## ATP citrate synthase (VIT_01s0127g00260), Vitis vinifera

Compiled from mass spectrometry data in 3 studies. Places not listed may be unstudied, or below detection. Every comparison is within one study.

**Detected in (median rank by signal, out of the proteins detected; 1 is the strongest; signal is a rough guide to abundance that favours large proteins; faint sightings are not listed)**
* berry mesocarp  #460 of 1400 (1 study)
* berry skin  #710 of 1000 (1 study)
* leaf (Vitis vinifera with Grapevine red blotch virus)  #1400 of 3000 (1 study)
* leaf petiole (Vitis vinifera with Grapevine red blotch virus)  #1600 of 4000 (1 study)
* young leaf (Vitis vinifera with Grapevine red blotch virus)  #1600 of 2400 (1 study)
* young leaf  #1700 of 2400 (1 study)
* leaf petiole  #2500 of 3900 (1 study)

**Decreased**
* veraison vs pre-veraison, in berry mesocarp of Niagara Rosada grapevine: 3.8-fold (n=3)
* post-veraison vs pre-veraison, in berry mesocarp of Niagara Rosada grapevine: 5.8-fold (n=3)